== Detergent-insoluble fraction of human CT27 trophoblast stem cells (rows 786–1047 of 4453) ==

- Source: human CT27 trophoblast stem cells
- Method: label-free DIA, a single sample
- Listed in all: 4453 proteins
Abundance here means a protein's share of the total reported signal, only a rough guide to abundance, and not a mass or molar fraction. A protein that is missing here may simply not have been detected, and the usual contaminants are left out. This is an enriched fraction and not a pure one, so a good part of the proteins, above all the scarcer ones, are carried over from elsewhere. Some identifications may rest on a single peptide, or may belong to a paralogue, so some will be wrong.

gene	description	amount (%)	usual location
CBX1	Chromobox protein homolog 1	0.014	nucleus
JCAD	Junctional cadherin 5-associated protein	0.014	cell junction and adherens junction
DDX42	ATP-dependent RNA helicase DDX42	0.014	cytoplasm and nucleus
MANF	Mesencephalic astrocyte-derived neurotrophic factor	0.014	secreted and endoplasmic reticulum
SRRM1	Serine/arginine repetitive matrix protein 1	0.014	nucleus
SPTLC1	Serine palmitoyltransferase 1	0.014	endoplasmic reticulum
HNRNPF	Heterogeneous nuclear ribonucleoprotein F	0.014	nucleus and nucleoplasm
ATP6V1E1	V-type proton ATPase subunit E 1	0.014	apical cell membrane and cytoplasmic vesicle
PGK1	Phosphoglycerate kinase 1	0.014	cytoplasm and cytosol
BCKDK	Branched-chain alpha-ketoacid dehydrogenase kinase	0.014	mitochondrion
VCP	Transitional endoplasmic reticulum ATPase	0.013	cytoplasm and cytosol
EIF4B	Eukaryotic translation initiation factor 4B	0.013	
CDCA7	Cell division cycle-associated protein 7	0.013	nucleus and cytoplasm
RBM8A	RNA-binding protein 8A	0.013	nucleus and cytoplasm
RPA3	Replication protein A 14 kDa subunit	0.013	nucleus
NKRF	NF-kappa-B-repressing factor	0.013	nucleus and nucleolus
RPS24	Small ribosomal subunit protein eS24	0.013	cytoplasm and nucleus
U2SURP	U2 snRNP-associated SURP motif-containing protein	0.013	nucleus
RRP1B	Ribosomal RNA processing protein 1 homolog B	0.013	nucleus and nucleolus
ENDOD1	Endonuclease domain-containing 1 protein	0.013	secreted
ARL6IP6	ADP-ribosylation factor-like protein 6-interacting protein 6	0.013	nucleus
CISD1	CDGSH iron-sulfur domain-containing protein 1	0.013	mitochondrion
NID1	Nidogen-1	0.013	secreted and extracellular space
HNRNPUL1	Heterogeneous nuclear ribonucleoprotein U-like protein 1	0.013	nucleus
WBP11	WW domain-binding protein 11	0.013	nucleus and cytoplasm
NDUFA9	NADH dehydrogenase [ubiquinone] 1 alpha subcomplex subunit 9, mitochondrial	0.013	mitochondrion
RAI14	Ankycorbin	0.013	cytoplasm and cytoskeleton
PDF	Peptide deformylase, mitochondrial	0.013	mitochondrion
EIF2S3	Eukaryotic translation initiation factor 2 subunit 3	0.013	cytoplasm and cytosol
SALL4	Sal-like protein 4	0.013	cytoplasm and nucleus
NUMB	Protein numb homolog	0.013	cell membrane and endosome membrane
HSPA4	Heat shock 70 kDa protein 4	0.013	cytoplasm
PABPC1	Polyadenylate-binding protein 1	0.013	cytoplasm and stress granule
TEX10	Testis-expressed protein 10	0.013	nucleus and nucleoplasm
PTGES	Prostaglandin E synthase	0.013	membrane and cytoplasm
UQCRQ	Cytochrome b-c1 complex subunit 8	0.013	mitochondrion
CHD1	Chromodomain-helicase-DNA-binding protein 1	0.013	nucleus and cytoplasm
PPP1R13L	RelA-associated inhibitor	0.013	cytoplasm and nucleus
DDX54	ATP-dependent RNA helicase DDX54	0.013	nucleus and nucleolus
NDUFV1	NADH dehydrogenase [ubiquinone] flavoprotein 1, mitochondrial	0.013	mitochondrion
FKBP8	Peptidyl-prolyl cis-trans isomerase FKBP8	0.013	mitochondrion
FASN	Fatty acid synthase	0.013	cytoplasm and melanosome
TFB1M	Dimethyladenosine transferase 1, mitochondrial	0.013	mitochondrion
SAMM50	Sorting and assembly machinery component 50 homolog	0.013	mitochondrion and cytoplasm
CDC40	Pre-mRNA-processing factor 17	0.012	nucleus
MSN	Moesin	0.012	cell membrane and cytoplasm
BAZ2A	Bromodomain adjacent to zinc finger domain protein 2A	0.012	nucleus and nucleolus
PDS5B	Sister chromatid cohesion protein PDS5 homolog B	0.012	nucleus
BRD4	Bromodomain-containing protein 4	0.012	nucleus and chromosome
NDUFS6	NADH dehydrogenase [ubiquinone] iron-sulfur protein 6, mitochondrial	0.012	mitochondrion
CNN2	Calponin-2	0.012	
ISY1	Pre-mRNA-splicing factor ISY1 homolog	0.012	nucleus
HSPG2	Basement membrane-specific heparan sulfate proteoglycan core protein	0.012	secreted and extracellular space
TRA2A	Transformer-2 protein homolog alpha	0.012	nucleus
UBE2I	SUMO-conjugating enzyme UBC9	0.012	nucleus and cytoplasm
SMARCD1	SWI/SNF-related matrix-associated actin-dependent regulator of chromatin subfamily D member 1	0.012	nucleus
RBM4	RNA-binding protein 4	0.012	nucleus and nucleolus
MTCH2	Mitochondrial carrier homolog 2	0.012	mitochondrion
TRAP1	Heat shock protein 75 kDa, mitochondrial	0.012	mitochondrion
ABCD3	ATP-binding cassette sub-family D member 3	0.012	peroxisome
SPCS2	Signal peptidase complex subunit 2	0.012	endoplasmic reticulum
TRMT112	Multifunctional methyltransferase subunit TRM112-like protein	0.012	nucleus and nucleoplasm
NDUFB4	NADH dehydrogenase [ubiquinone] 1 beta subcomplex subunit 4	0.012	mitochondrion
FRG1	Protein FRG1	0.012	nucleus and cajal body
PLRG1	Pleiotropic regulator 1	0.012	nucleus
SMC3	Structural maintenance of chromosomes protein 3	0.012	nucleus and chromosome
FKBP3	Peptidyl-prolyl cis-trans isomerase FKBP3	0.012	nucleus
DYNLL2	Dynein light chain 2, cytoplasmic	0.012	cytoplasm and cytoskeleton
DDX50	ATP-dependent RNA helicase DDX50	0.012	nucleus and nucleolus
RPF1	Ribosome production factor 1	0.012	nucleus and nucleolus
ENPEP	Glutamyl aminopeptidase	0.012	cell membrane
SPATS2L	SPATS2-like protein	0.012	cytoplasm and nucleus
DNAJC11	DnaJ homolog subfamily C member 11	0.012	mitochondrion
RBMS1	RNA-binding motif, single-stranded-interacting protein 1	0.012	nucleus
NKAP	NF-kappa-B-activating protein	0.012	nucleus
AKAP8	A-kinase anchor protein 8	0.012	nucleus and nucleolus
UTP6	U3 small nucleolar RNA-associated protein 6 homolog	0.012	nucleus and nucleolus
CCT8	T-complex protein 1 subunit theta	0.012	cytoplasm and cytoskeleton
SHROOM2	Protein Shroom2	0.012	apical cell membrane and cell junction
NFYB	Nuclear transcription factor Y subunit beta	0.012	nucleus
GNAI2	Guanine nucleotide-binding protein G(i) subunit alpha-2	0.012	cytoplasm and cytoskeleton
PTGES3	Prostaglandin E synthase 3	0.012	cytoplasm
CCT2	T-complex protein 1 subunit beta	0.012	cytoplasm
NHERF1	Na(+)/H(+) exchange regulatory cofactor NHE-RF1	0.012	cytoplasm and apical cell membrane
OLA1	Obg-like ATPase 1	0.012	cytoplasm and nucleus
SDC4	Syndecan-4	0.012	membrane and secreted
EPN1	Epsin-1	0.012	cytoplasm and cell membrane
UTP18	U3 small nucleolar RNA-associated protein 18 homolog	0.012	nucleus and nucleolus
SIPA1	Signal-induced proliferation-associated protein 1	0.011	nucleus and cytoplasm
QKI	KH domain-containing RNA-binding protein QKI	0.011	nucleus and cytoplasm
HMGB3	High mobility group protein B3	0.011	nucleus and chromosome
APOOL	MICOS complex subunit MIC27	0.011	mitochondrion
SF3A2	Splicing factor 3A subunit 2	0.011	nucleus
PRPF4	U4/U6 small nuclear ribonucleoprotein Prp4	0.011	nucleus
MOGS	Mannosyl-oligosaccharide glucosidase	0.011	endoplasmic reticulum
MFAP1	Microfibrillar-associated protein 1	0.011	nucleus
GRPEL1	GrpE protein homolog 1, mitochondrial	0.011	mitochondrion
GNL3	Guanine nucleotide-binding protein-like 3	0.011	nucleus and nucleolus
RBM10	RNA-binding protein 10	0.011	nucleus
AGL	Glycogen debranching enzyme	0.011	cytoplasm
ACTG1	Actin, cytoplasmic 2	0.011	cytoplasm and cytoskeleton
RBM7	RNA-binding protein 7	0.011	nucleus and nucleoplasm
BAIAP2L1	BAR/IMD domain-containing adapter protein 2-like 1	0.011	cytoplasm and cytoskeleton
ESYT1	Extended synaptotagmin-1	0.011	endoplasmic reticulum and cell membrane
NMT1	Glycylpeptide N-tetradecanoyltransferase 1	0.011	cytoplasm and cytosol
STS	Steryl-sulfatase	0.011	cytoplasmic vesicle and secretory vesicle
DNAJC9	DnaJ homolog subfamily C member 9	0.011	nucleus and cytoplasm
SVIL	Supervillin	0.011	cell membrane and cytoplasm
FLII	Protein flightless-1 homolog	0.011	nucleus and cytoplasm
PPP1R12A	Protein phosphatase 1 regulatory subunit 12A	0.011	cytoplasm and cytoskeleton
COL4A2	Collagen alpha-2(IV) chain	0.011	secreted and extracellular space
SLC25A4	ADP/ATP translocase 1	0.011	mitochondrion and membrane
PDLIM2	PDZ and LIM domain protein 2	0.011	cytoplasm and nucleus
MRPS28	Small ribosomal subunit protein bS1m	0.011	mitochondrion
KRAS	GTPase KRas	0.011	cell membrane and endomembrane system
CRYBG2	Beta/gamma crystallin domain-containing protein 2	0.011	
LAMTOR5	Ragulator complex protein LAMTOR5	0.011	lysosome and cytoplasm
RAP1A	Ras-related protein Rap-1A	0.011	cell membrane and cytoplasm
CWC27	Spliceosome-associated protein CWC27 homolog	0.011	nucleus
ELOF1	Transcription elongation factor 1 homolog	0.011	nucleus and chromosome
BUD31	Protein BUD31 homolog	0.011	nucleus
RBM17	Splicing factor 45	0.011	nucleus
ACSL1	Long-chain-fatty-acid--CoA ligase 1	0.011	mitochondrion and peroxisome
PRDX5	Peroxiredoxin-5, mitochondrial	0.011	mitochondrion and cytoplasm
RAB8A	Ras-related protein Rab-8A	0.011	cell membrane and Golgi
NUP188	Nucleoporin NUP188	0.011	nucleus and nuclear pore complex
GYS1	Glycogen [starch] synthase, muscle	0.011	
ATP5PF	ATP synthase peripheral stalk subunit F6, mitochondrial	0.011	mitochondrion
CHD4	Chromodomain-helicase-DNA-binding protein 4	0.011	nucleus and cytoplasm
BAZ1A	Bromodomain adjacent to zinc finger domain protein 1A	0.011	nucleus
USF2	Upstream stimulatory factor 2	0.011	nucleus
FARSB	Phenylalanine--tRNA ligase beta subunit	0.011	cytoplasm
NDUFA5	NADH dehydrogenase [ubiquinone] 1 alpha subcomplex subunit 5	0.011	mitochondrion
AQR	RNA helicase aquarius	0.011	nucleus and nucleoplasm
TPI1	Triosephosphate isomerase	0.011	cytoplasm
VPS4B	Vacuolar protein sorting-associated protein 4B	0.011	late endosome membrane
ZNF638	Zinc finger protein 638	0.011	nucleus
POLR2J/POLR2J2/POLR2J3	DNA-directed RNA polymerase II subunit RPB11-a	0.011	nucleus
STRBP	Spermatid perinuclear RNA-binding protein	0.011	cytoplasm
FAM120A	Constitutive coactivator of PPAR-gamma-like protein 1	0.011	cytoplasm and cell membrane
RYBP	RING1 and YY1-binding protein	0.011	nucleus and cytoplasm
CSTF2	Cleavage stimulation factor subunit 2	0.011	nucleus
YBX3	Y-box-binding protein 3	0.011	cytoplasm and nucleus
HSD17B10	3-hydroxyacyl-CoA dehydrogenase type-2	0.011	mitochondrion
ANXA7	Annexin A7	0.011	
POLDIP3	Polymerase delta-interacting protein 3	0.011	nucleus and cytoplasm
LRWD1	Leucine-rich repeat and WD repeat-containing protein 1	0.011	nucleus and chromosome
ARPC5	Actin-related protein 2/3 complex subunit 5	0.011	cytoplasm and cytoskeleton
ATP1B3	Sodium/potassium-transporting ATPase subunit beta-3	0.011	apical cell membrane and basolateral cell membrane
HEXB	Beta-hexosaminidase subunit beta	0.011	lysosome and cytoplasmic vesicle
LRRC47	Leucine-rich repeat-containing protein 47	0.01	
RDX	Radixin	0.01	cell membrane and cytoplasm
PRDX3	Thioredoxin-dependent peroxide reductase, mitochondrial	0.01	mitochondrion and cytoplasm
SIPA1L1	Signal-induced proliferation-associated 1-like protein 1	0.01	cytoplasm and cytoskeleton
ZC3H18	Zinc finger CCCH domain-containing protein 18	0.01	nucleus
POLR1C	DNA-directed RNA polymerases I and III subunit RPAC1	0.01	nucleus and nucleolus
WDR75	WD repeat-containing protein 75	0.01	nucleus and nucleolus
NDUFA10	NADH dehydrogenase [ubiquinone] 1 alpha subcomplex subunit 10, mitochondrial	0.01	mitochondrion
FYTTD1	UAP56-interacting factor	0.01	nucleus and nucleoplasm
SMARCC2	SWI/SNF complex subunit SMARCC2	0.01	nucleus
MTDH	Protein LYRIC	0.01	endoplasmic reticulum and nucleus
USF1	Upstream stimulatory factor 1	0.01	nucleus
TJP3	Tight junction protein ZO-3	0.01	cell membrane and cell junction
LDHA	L-lactate dehydrogenase A chain	0.01	cytoplasm
PYGB	Glycogen phosphorylase, brain form	0.01	
SRFBP1	Serum response factor-binding protein 1	0.01	cytoplasm and perinuclear region
FBN2	Fibrillin-2	0.01	secreted and extracellular space
VARS1	Valine--tRNA ligase	0.01	
TCP1	T-complex protein 1 subunit alpha	0.01	cytoplasm and cytosol
PLS1	Plastin-1	0.01	cytoplasm and cell projection
MDH1	Malate dehydrogenase, cytoplasmic	0.01	cytoplasm and cytosol
HDGFL2	Hepatoma-derived growth factor-related protein 2	0.01	nucleus and cytoplasm
NACA	Nascent polypeptide-associated complex subunit alpha, muscle-specific form	0.01	cytoplasm and nucleus
GATA6	Transcription factor GATA-6	0.01	nucleus
SUGP2	SURP and G-patch domain-containing protein 2	0.01	nucleus
PPP1CB	Serine/threonine-protein phosphatase PP1-beta catalytic subunit	0.01	cytoplasm and nucleus
DHCR7	7-dehydrocholesterol reductase	0.01	endoplasmic reticulum
EXOSC6	Exosome complex component MTR3	0.01	cytoplasm and nucleus
OCLN	Occludin	0.01	cell membrane and cell junction
ATIC	Bifunctional purine biosynthesis protein ATIC	0.01	cytoplasm and cytosol
KDM2A	Lysine-specific demethylase 2A	0.01	nucleus and nucleoplasm
BYSL	Bystin	0.0099	cytoplasm and nucleus
MIDEAS	Mitotic deacetylase-associated SANT domain protein	0.0099	nucleus
NGDN	Neuroguidin	0.0099	nucleus and nucleolus
GLUD1	Glutamate dehydrogenase 1, mitochondrial	0.0099	mitochondrion and endoplasmic reticulum
CEBPB	CCAAT/enhancer-binding protein beta	0.0099	nucleus and cytoplasm
PPP1CC	Serine/threonine-protein phosphatase PP1-gamma catalytic subunit	0.0099	cytoplasm and nucleus
POLR1A	DNA-directed RNA polymerase I subunit RPA1	0.0099	nucleus and nucleolus
LRCH1	Leucine-rich repeat and calponin homology domain-containing protein 1	0.0099	cytoplasm
GSTP1	Glutathione S-transferase P	0.0099	cytoplasm and mitochondrion
LAMA5	Laminin subunit alpha-5	0.0099	secreted and extracellular space
DLD	Dihydrolipoyl dehydrogenase, mitochondrial	0.0099	mitochondrion and nucleus
TENM3	Teneurin-3	0.0099	cell membrane and cell projection
CCDC137	Coiled-coil domain-containing protein 137	0.0099	chromosome
SLC25A1	Tricarboxylate transport protein, mitochondrial	0.0098	mitochondrion
MCM8	DNA helicase MCM8	0.0098	nucleus and chromosome
RPL22	Large ribosomal subunit protein eL22	0.0098	cytoplasm
PBRM1	Protein polybromo-1	0.0098	nucleus
SFXN3	Sideroflexin-3	0.0098	mitochondrion
TACSTD2	Tumor-associated calcium signal transducer 2	0.0097	membrane
LYPD3	Ly6/PLAUR domain-containing protein 3	0.0097	cell membrane
PRDX4	Peroxiredoxin-4	0.0097	cytoplasm and endoplasmic reticulum
UBQLN4	Ubiquilin-4	0.0097	nucleus and cytoplasm
PCMT1	Protein-L-isoaspartate(D-aspartate) O-methyltransferase	0.0097	cytoplasm and cytosol
RCL1	RNA 3'-terminal phosphate cyclase-like protein	0.0097	nucleus and nucleolus
HCFC1	Host cell factor 1	0.0097	cytoplasm and nucleus
SUZ12	Polycomb protein SUZ12	0.0096	nucleus
ECH1	Delta(3,5)-Delta(2,4)-dienoyl-CoA isomerase, mitochondrial	0.0096	mitochondrion and peroxisome
NAP1L1	Nucleosome assembly protein 1-like 1	0.0096	nucleus and melanosome
ATP5PO	ATP synthase peripheral stalk subunit OSCP, mitochondrial	0.0096	mitochondrion
CTSD	Cathepsin D	0.0096	lysosome and melanosome
SUB1	Activated RNA polymerase II transcriptional coactivator p15	0.0095	nucleus
TIMM8A	Mitochondrial import inner membrane translocase subunit Tim8 A	0.0095	mitochondrion
PLOD3	Multifunctional procollagen lysine hydroxylase and glycosyltransferase LH3	0.0095	rough endoplasmic reticulum and endoplasmic reticulum
SPECC1L	Cytospin-A	0.0095	cytoplasm and cytoskeleton
ARPC2	Actin-related protein 2/3 complex subunit 2	0.0095	cytoplasm and cytoskeleton
STIP1	Stress-induced-phosphoprotein 1	0.0095	cytoplasm and nucleus
GIPC1	PDZ domain-containing protein GIPC1	0.0095	cytoplasm and membrane
EXOSC10	Exosome complex component 10	0.0095	cytoplasm and nucleus
RPS27L	Ribosomal protein eS27-like	0.0094	
YLPM1	YLP motif-containing protein 1	0.0094	nucleus
ARIH2	E3 ubiquitin-protein ligase ARIH2	0.0094	nucleus and cytoplasm
DAP3	Small ribosomal subunit protein mS29	0.0094	mitochondrion
GRHL2	Grainyhead-like protein 2 homolog	0.0094	nucleus and membrane
CLU	Clusterin	0.0094	secreted and cytoplasm
MEF2D	Myocyte-specific enhancer factor 2D	0.0094	nucleus
ATP5F1C	ATP synthase F(1) complex subunit gamma, mitochondrial	0.0094	mitochondrion
PYGL	Glycogen phosphorylase, liver form	0.0094	cytoplasm and cytosol
UTP15	U3 small nucleolar RNA-associated protein 15 homolog	0.0093	nucleus and nucleolus
SLC25A13	Electrogenic aspartate/glutamate antiporter SLC25A13, mitochondrial	0.0093	mitochondrion
MYO18A	Unconventional myosin-XVIIIa	0.0093	Golgi and cytoplasm
MACF1	Microtubule-actin cross-linking factor 1, isoforms 1/2/3/4/5	0.0093	cytoplasm and cytoskeleton
EIF4G1	Eukaryotic translation initiation factor 4 gamma 1	0.0092	cytoplasm and nucleus
TXN	Thioredoxin	0.0092	nucleus and cytoplasm
CHD7	Chromodomain-helicase-DNA-binding protein 7	0.0092	nucleus and nucleolus
NUP42	Nucleoporin NUP42	0.0092	nucleus and nuclear pore complex
RAB1B	Ras-related protein Rab-1B	0.0092	cytoplasm and membrane
AHCY	Adenosylhomocysteinase	0.0092	cytoplasm and melanosome
POM121	Nuclear envelope pore membrane protein POM 121	0.0092	nucleus and nuclear pore complex
LAMTOR1	Ragulator complex protein LAMTOR1	0.0092	lysosome and late endosome membrane
CDCA8	Borealin	0.0092	nucleus and nucleolus
PHF5A	PHD finger-like domain-containing protein 5A	0.0092	nucleus
RBM15	RNA-binding protein 15	0.0092	nucleus and nucleoplasm
PPA2	Inorganic pyrophosphatase 2, mitochondrial	0.0092	mitochondrion
PHF10	PHD finger protein 10	0.0092	nucleus
BRD3	Bromodomain-containing protein 3	0.0092	nucleus and chromosome
ITGB1	Integrin beta-1	0.0092	cell membrane and cell projection
ATP6V1F	V-type proton ATPase subunit F	0.0092	cytoplasmic vesicle and secretory vesicle
EHD1	EH domain-containing protein 1	0.0092	recycling endosome membrane and early endosome membrane
XAB2	Pre-mRNA-splicing factor SYF1	0.0091	nucleus
LRRFIP2	Leucine-rich repeat flightless-interacting protein 2	0.0091	
NUP62	Nuclear pore glycoprotein p62	0.0091	nucleus and nuclear pore complex
COA6	Cytochrome c oxidase assembly factor 6 homolog	0.0091	mitochondrion
IDH3A	Isocitrate dehydrogenase [NAD] subunit alpha, mitochondrial	0.0091	mitochondrion
NDUFS4	NADH dehydrogenase [ubiquinone] iron-sulfur protein 4, mitochondrial	0.0091	mitochondrion
MPG	DNA-3-methyladenine glycosylase	0.009	cytoplasm and mitochondrion
LIG3	DNA ligase 3	0.009	mitochondrion and nucleus
ANP32A	Acidic leucine-rich nuclear phosphoprotein 32 family member A	0.009	nucleus and cytoplasm
CNN3	Calponin-3	0.009	
CHRAC1	Chromatin accessibility complex protein 1	0.009	nucleus
NXF1	Nuclear RNA export factor 1	0.009	nucleus and nucleoplasm
TMEM43	Transmembrane protein 43	0.009	endoplasmic reticulum and nucleus